PA14_46830, YCII domain-containing protein, Pseudomonas aeruginosa

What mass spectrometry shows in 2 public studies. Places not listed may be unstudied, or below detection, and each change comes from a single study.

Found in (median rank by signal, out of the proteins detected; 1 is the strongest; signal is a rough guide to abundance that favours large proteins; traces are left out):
- pellicle biofilm; no. 340 of 1800 (1 study)

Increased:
- 24 h carbon starvation (after nitrogen starvation) vs 48 h nitrogen starvation, in Pseudomonas aeruginosa UCBPP-PA14 cells in MOPS minimal medium: 2.4-fold (n=4)

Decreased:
- nutrient-replete growth vs 48 h nitrogen starvation, in Pseudomonas aeruginosa UCBPP-PA14 cells in MOPS minimal medium: 6.2-fold (n=4)